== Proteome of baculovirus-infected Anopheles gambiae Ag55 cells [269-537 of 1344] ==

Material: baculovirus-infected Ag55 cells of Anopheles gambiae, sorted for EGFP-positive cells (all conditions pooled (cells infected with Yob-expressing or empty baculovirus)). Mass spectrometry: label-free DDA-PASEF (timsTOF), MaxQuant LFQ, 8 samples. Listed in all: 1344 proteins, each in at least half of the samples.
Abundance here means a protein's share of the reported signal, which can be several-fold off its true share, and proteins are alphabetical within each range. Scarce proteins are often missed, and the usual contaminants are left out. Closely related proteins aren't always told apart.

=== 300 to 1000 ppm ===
gene or accession,protein name
Aats-ala,Alanyl-tRNA synthetase
Aats-tyr,tyrosyl-tRNA synthetase
ABCB1,ATP-binding cassette transporter (ABC transporter) family B memb
Adk2,Adenylate kinase
AGAP000035-PA,
AGAP000180-PA,phosphoribosylaminoimidazole carboxylase
AGAP000306-PA,Histone H2A
AGAP000308-PA,proteasome activator subunit 3 (PA28 gamma)
AGAP000367-PA,glyoxalase domain-containing protein 4
AGAP000378-PA,programmed cell death protein 4
AGAP000415-PA,5-hydroxyisourate hydrolase
AGAP000416-PC,hydroxyacylglutathione hydrolase
AGAP000434-PA,dolichyl-diphosphooligosaccharide--protein glycosyltransferase
AGAP000439-PA,4a-hydroxytetrahydrobiopterin dehydratase
AGAP000513-PB,dipeptidase E
AGAP000551-PA,2-oxoglutarate dehydrogenase E1 component DHKTD1
AGAP000564-PA,C-factor
AGAP000669-PA,
AGAP000672-PB,Obg-like ATPase 1
AGAP000698-PA,
AGAP000705-PA,protein DJ-1
AGAP000721-PA,V-type H+-transporting ATPase subunit AC39
AGAP000889-PA,Coactosin-like protein
AGAP000901-PA,alanine transaminase
AGAP000930-PB,
AGAP000935-PA,mitochondrial processing peptidase
AGAP000958-PA,calcium-binding mitochondrial carrier protein Aralar1
AGAP001037-PA,Xaa-Pro aminopeptidase
AGAP001065-PH,glycine hydroxymethyltransferase
AGAP001082-PA,saposin
AGAP001108-PA,mitochondrial import inner membrane translocase subunit TIM50-C
AGAP001211-PA,Ras-related protein Rab-8A
AGAP001232-PA,"alpha-1,3/alpha-1, 6-mannosyltransferase"
AGAP001257-PB,UTP--glucose-1-phosphate uridylyltransferase
AGAP001267-PA,"Adaptor-related protein complex 2, beta 1 subunit"
AGAP001273-PA,karyopherin (importin) alpha 4
AGAP001318-PA,acetyl-CoA C-acetyltransferase
AGAP001399-PA,Coatomer subunit beta
AGAP001419-PD,
AGAP001423-PA,Bifunctional purine biosynthesis protein
AGAP001617-PB,Ras-related protein Rab-7A
AGAP001662-PA,
AGAP001721-PA,translocon-associated protein subunit alpha
AGAP001732-PA,hemomucin
AGAP001761-PA,ceramide synthetase
AGAP001792-PA,
AGAP001827-PA,hypoxia up-regulated 1
AGAP001874-PC,Ras-related protein Rap-1A
AGAP001930-PA,heterogeneous nuclear ribonucleoprotein 27C
AGAP001951-PA,butyryl-CoA dehydrogenase
AGAP002063-PA,nucleolar protein 56
AGAP002127-PA,alpha-centractin
AGAP002137-PA,
AGAP002171-PA,nucleolar protein 58
AGAP002227-PA,pyridoxamine 5-phosphate oxidase
AGAP002364-PA,MICOS complex subunit MIC60
AGAP002390-PA,
AGAP002509-PA,
AGAP002520-PA,short-chain dehydrogenease/reductase
AGAP002521-PB,hydroxybutyrate dehydrogenase
AGAP002534-PA,dihydropteridine reductase
AGAP002661-PA,"delta(3,5)-Delta(2,4)-dienoyl-CoA isomerase"
AGAP002969-PA,asparaginyl-tRNA synthetase
AGAP003043-PA,
AGAP003047-PD,ATP-dependent RNA helicase
AGAP003069-PA,"signal peptidase, endoplasmic reticulum-type"
AGAP003142-PA,sulfide:quinone oxidoreductase
AGAP003325-PA,NADH dehydrogenase (ubiquinone) 1 alpha subcomplex 4
AGAP003331,Enolase-phosphatase E1
AGAP003337-PA,
AGAP003414-PB,3-hydroxyacyl-CoA dehydrogenase / 3-hydroxy-2-methylbutyryl-CoA dehydrogenase
AGAP003475-PB,leucyl aminopeptidase
AGAP003517-PB,phenylalanyl-tRNA synthetase beta chain
AGAP003688-PA,threonine aldolase
AGAP003719-PA,Ferrochelatase
AGAP003725-PB,Extended synaptotagmin-like protein 2a
AGAP003769-PA,importin beta-3
AGAP003792-PA,"phosphatidylinositol glycan, class B"
AGAP003794-PA,"splicing factor, proline- and glutamine-rich"
AGAP003893-PE,C-terminal-binding protein
AGAP003936-PA,small nuclear ribonucleoprotein D2
AGAP003968-PA,UMP-CMP kinase
AGAP004071-PB,fimbrin
AGAP004098-PB,GTP-binding protein SAR1
AGAP004159-PA,
AGAP004348-PA,
AGAP004349-PA,
AGAP004352-PB,succinyl-CoA synthetase beta subunit
AGAP004366-PA,1-pyrroline-5-carboxylate dehydrogenase
AGAP004470-PA,STE24 endopeptidase
AGAP004519-PA,"sideroflexin 1,2,3"
AGAP004535-PA,exportin 7
AGAP004592-PH,"splicing factor, arginine/serine-rich 4/5/6"
AGAP004708-PA,arginyl-tRNA synthetase
AGAP004743-PA,Transmembrane emp24 domain-containing protein
AGAP004747-PA,Uncharacterized protein C05D11.1
AGAP004798-PA,"Coatomer protein complex, subunit beta 2"
AGAP004852-PB,Adducin
AGAP004886-PB,
AGAP005032-PA,calnexin
AGAP005075-PB,
AGAP005080-PA,Ribulose-phosphate 3-epimerase
AGAP005121-PB,PRA1 family protein
AGAP005122-PA,UBX domain-containing protein 1
AGAP005129,S-methyl-5'-thioadenosine phosphorylase
AGAP005160-PE,"Ras homolog gene family, member A"
AGAP005161-PA,polynucleotide 5-hydroxyl-kinase GRC3/NOL9
AGAP005404-PA,"lectin, mannose-binding 1"
AGAP005462-PA,
AGAP005502-PA,dehydrogenase/reductase SDR family member 11 precursor
AGAP005531-PA,programmed cell death 6-interacting protein
AGAP005540-PA,Ubiquitin carboxyl-terminal hydrolase
AGAP005569-PA,Protein kinase domain-containing protein
AGAP005576-PA,aspartyl-tRNA synthetase
AGAP005728-PA,puromycin-sensitive aminopeptidase
AGAP005845-PA,V-type H+-transporting ATPase subunit C
AGAP006130,Eukaryotic translation initiation factor 3 subunit L
AGAP006280-PA,nuclear pore complex protein Nup210
AGAP006353-PA,Histidine triad nucleotide binding protein 1
AGAP006607,Eukaryotic translation initiation factor 3 subunit I
AGAP006615-PA,FK506-binding protein 8
AGAP006625-PA,Coatomer subunit epsilon
AGAP006686-PA,spectrin alpha
AGAP006780-PA,isovaleryl-CoA dehydrogenase
AGAP006949-PA,AFG3 family protein
AGAP006996-PA,mitochondrial translation elongation factor TU
AGAP007024-PA,nuclear transport factor 2
AGAP007104-PA,farnesyl diphosphate synthase
AGAP007121-PA,cytochrome b5 protein
AGAP007217-PA,pre-mRNA-processing factor 19
AGAP007362-PB,SH3 domain-binding glutamic acid-rich-like protein 3
AGAP007724-PA,glycogenin-1
AGAP007786-PA,isocitrate dehydrogenase (NAD+)
AGAP007871-PA,mitochondrial import receptor subunit TOM40
AGAP007891-PA,Methionyl-tRNA synthetase
AGAP007967-PA,"Selenide, water dikinase"
AGAP008000-PA,sepiapterin reductase
AGAP008016-PA,acyl-CoA oxidase
AGAP008086-PA,mitochondrial processing peptidase
AGAP008265-PA,seryl-tRNA synthetase
AGAP008297-PA,leucyl-tRNA synthetase
AGAP008345-PA,methionyl aminopeptidase
AGAP008501-PA,glutaryl-CoA dehydrogenase
AGAP008503-PB,
AGAP008620-PA,phospholipase A-2-activating protein
AGAP008667-PA,Hydroxysteroid (17-beta) dehydrogenase 4
AGAP008667-PB,Hydroxysteroid (17-beta) dehydrogenase 4
AGAP008724-PA,mitochondrial cytochrome c oxidase subunit 5B isoform 1
AGAP008761-PA,translocon-associated protein subunit gamma
AGAP008896-PA,dynamin 1-like protein
AGAP008929-PB,threonyl-tRNA synthetase
AGAP008955-PA,ubiquinol-cytochrome c reductase iron-sulfur subunit
AGAP009094-PA,cysteine desulfurase
AGAP009176-PA,"fatty acid synthase, animal type"
AGAP009265-PA,Ectonucleoside triphosphate diphosphohydrolase 5/6
AGAP009291-PA,Coatomer subunit gamma
AGAP009310-PA,peptide chain release factor subunit 3
AGAP009347-PA,FK506-binding protein 4/5
AGAP009348-PA,
AGAP009444-PA,chromobox protein 5
AGAP009486-PA,V-type H+-transporting ATPase 54 kD subunit
AGAP009507-PA,ubiquitin thioesterase protein OTUB1
AGAP009537-PA,cytochrome c
AGAP009660-PA,GTP:AMP phosphotransferase mitochondrial
AGAP009668-PA,lysosomal-associated membrane protein 1/2
AGAP009783-PA,short/branched chain acyl-CoA dehydrogenase
AGAP009823-PA,
AGAP009907-PA,leukotriene-A4 hydrolase
AGAP009944-PA,Retinal dehydrogenase 2
AGAP009949-PB,Oxidoreductase GLYR1 homolog
AGAP010172-PB,"protein phosphatase 2 (formerly 2A), catalytic subunit"
AGAP010198-PA,ribonucleoside-diphosphate reductase subunit M1
AGAP010210-PA,Translocase of inner mitochondrial membrane 23 homolog
AGAP010217-PA,Protein disulfide-isomerase
AGAP010220-PA,Proliferating cell nuclear antigen
AGAP010251-PA,"coatomer protein complex, subunit alpha (xenin)"
AGAP010267-PA,glutaminyl-tRNA synthetase
AGAP010298-PA,V-type H+-transporting ATPase subunit D
AGAP010392-PA,calumenin
AGAP010429-PA,succinate dehydrogenase (ubiquinone) flavoprotein subunit
AGAP010514-PA,activator of 90 kDa heat shock protein ATPase
AGAP010691-PA,TNF receptor-associated protein 1
AGAP010718-PA,20S proteasome subunit beta 5
AGAP010719-PA,
AGAP011092-PA,polyadenylate-binding protein
AGAP011126-PA,spermidine synthase
AGAP011133-PA,Inosine-5-monophosphate dehydrogenase
AGAP011172-PA,cystathionine gamma-lyase
AGAP011203-PA,eukaryotic translation initiation factor
AGAP011244-PA,rRNA 2-O-methyltransferase fibrillarin
AGAP011329-PA,acetyl-CoA C-acetyltransferase
AGAP011457-PA,ribose 5-phosphate isomerase A
AGAP011504-PA,protein transport protein SEC61 subunit beta
AGAP011580,Eukaryotic translation initiation factor 3 subunit K
AGAP011634-PA,Fumarylacetoacetate hydrolase domain containing 2A
AGAP011833-PA,enoyl-CoA hydratase
AGAP011996-PA,Protein RER1
AGAP012041-PA,Activated RNA polymerase II transcriptional coactivator p15
AGAP012093-PA,
AGAP012113-PA,ubiquitin carboxyl-terminal hydrolase L3
AGAP012168-PA,Rho GDP-dissociation inhibitor
AGAP012281,Eukaryotic translation initiation factor 3 subunit M
AGAP012283-PA,cysteinyl-tRNA synthetase
AGAP012334-PA,"high mobility group protein D, isoform C"
AGAP012657-PA,L-carnitine dehydrogenase
AGAP012756-PA,ER lumen protein retaining receptor
AGAP012895-PA,Histone H2A
AGAP013112-PA,mRNA binding protein
AGAP013228-PA,heat shock protein 67B2
AGAP028164-PA,
AGAP029366-PA,
AGAP029495-PB,
AGAP029545-PA,
AGAP029572-PA,AP-1 complex subunit gamma
AGAP029707-PA,
AGAP029807-PA,
ANXB10B,annexin B10B
ANXB10C,annexin B10C
APG7A,autophagy related gene
Arf2,ADP-ribosylation factor 2
Ars2,Serrate RNA effector molecule homolog
ben,"E2 ubiquitin-conjugating enzyme, bendless"
CCT3,Chaperonin containing TCP1 subunit 3
CCT4,Chaperonin containing TCP1 subunit 4
CCT5,Chaperonin containing TCP1 subunit 5
COEAE2F,carboxylesterase
CoVa,cytochrome c oxidase subunit Va
Cp1,Cathepsin L
Cpr,NADPH cytochrome P450 reductase
eff,"E2 ubiquitin-conjugating enzyme E2D, effete"
eIF3-S10,Eukaryotic translation initiation factor 3 subunit A
eIF3-S4,Eukaryotic translation initiation factor 3 subunit G
eIF3-S5,Eukaryotic translation initiation factor 3 subunit F
eIF3-S6,Eukaryotic translation initiation factor 3 subunit E
eIF3-S7,Eukaryotic translation initiation factor 3 subunit D
eIF3-S8,Eukaryotic translation initiation factor 3 subunit C
fbp,"fructose-1,6-biphosphatase"
GC1,mitochondrial glutamate carrier 1
GRX3,glutaredoxin
GSTE4,glutathione S-transferase epsilon class 4
GSTMS2,glutathione transferase microsomal 2
Jheh1,juvenile hormone epoxide hydrolase 1
Pgi,phosphoglucose isomerase (glucose-6-phosphate isomerase)
RpL10-2,60S ribosomal protein L10-2
RpL25,60S ribosomal protein L25
RpL27a,60S ribosomal protein L27a
RpL28,60S ribosomal protein L28
RpL29,60S ribosomal protein L29
RpL31,60S ribosomal protein L31
Rpn10,26S proteasome 26S non-ATPase subunit N10
Rpn12,26S proteasome 26S non-ATPase subunit N12
Rpn13,26S proteasome 26S non-ATPase subunit N13
Rpn6,26S proteasome 26S non-ATPase subunit N6
Rpn8,26S proteasome 26S non-ATPase subunit N8
Rpn9,26S proteasome 26S non-ATPase subunit N9
RpS13,Small ribosomal subunit protein uS15
RpS15,40S ribosomal protein S15
RpS21,40S ribosomal protein S21
RpS23,40S ribosomal protein S23
RpS26,Small ribosomal subunit protein eS26
RpS8,40S ribosomal protein S8
Rpt6,26S proteasome regulatory subunit T6
Sec22,vesicle transport protein SEC22
Tctp,Translationally-controlled tumor protein homolog
Thoc4,THO complex subunit 4
TPX3,thioredoxin peroxidase 3
TRXR,thioredoxin reductase
Uev1A,ubiquitin-conjugating enzyme E2 variant
Vps4,vacuolar protein sorting 4